# GlcCer 18:1;O2/18:0

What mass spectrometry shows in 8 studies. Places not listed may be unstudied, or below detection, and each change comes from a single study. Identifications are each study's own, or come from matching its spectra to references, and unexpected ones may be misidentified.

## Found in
- brain (Mus musculus) — 2 studies
- blood plasma (Canis lupus familiaris) — 1 study
- head (Drosophila melanogaster) — 1 study
- liver (Homo sapiens) — 1 study
- blood plasma (Homo sapiens) — 1 study
- urine (Homo sapiens) — 1 study
- HAP1 cells (Homo sapiens) — 1 study
- HEK293 cells (Homo sapiens) — 1 study
- iPSC-derived microglia (Homo sapiens) — 1 study
- cerebral cortex (Mus musculus) — 1 study
- CD4+ T cells (Mus musculus) — 1 study

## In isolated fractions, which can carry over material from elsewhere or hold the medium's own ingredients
- corpus luteum, lipid droplets (Bos taurus) — 1 study

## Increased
- prednisolone (3 days) vs before treatment [blood plasma of fasted adult Beagle dogs in the prednisolone study]: 2.1x (n=8)
- tetracosactide (25 weeks) vs before treatment [blood plasma of fasted adult Beagle dogs in the tetracosactide study]: 3.5x (n=6)
- Th17 conditions vs no added cytokines, wild type [in vitro differentiated CD4+ T cells from wild-type C57BL/6 mice]: 2.7x (n=3)
- glial Ak1 knockdown vs control [heads of adult Drosophila melanogaster]: 2.4x (n=3)
- glial Ak1 knockdown vs no knockdown, both with neuronal alpha-synuclein [heads of adult Drosophila melanogaster]: 2.3x (n=3)
- GBA1 knockout vs wild type [human HEK293 cells]: 1.7x (n=15)
- GBA1 E326K variant vs wild type [human iPSC-derived microglia-like cells (iMG)]: 2x (n=3)

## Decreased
- ATP13A2 knockout vs wild type, both untreated [human HAP1 cells]: 1.5x (n=4)